bcap29, Endoplasmic reticulum transmembrane protein in Danio rerio

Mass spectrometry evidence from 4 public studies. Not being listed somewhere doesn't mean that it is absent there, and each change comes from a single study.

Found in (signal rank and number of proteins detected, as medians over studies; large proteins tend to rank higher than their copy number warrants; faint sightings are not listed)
* sperm — no. 1500 of 4700 (1 study)
* atrium — no. 1800 of 5300 (1 study)
* ventricle — no. 1800 of 5000 (1 study)
* liver — no. 2900 of 5200 (1 study)
* larval trunk — no. 3400 of 6800 (1 study)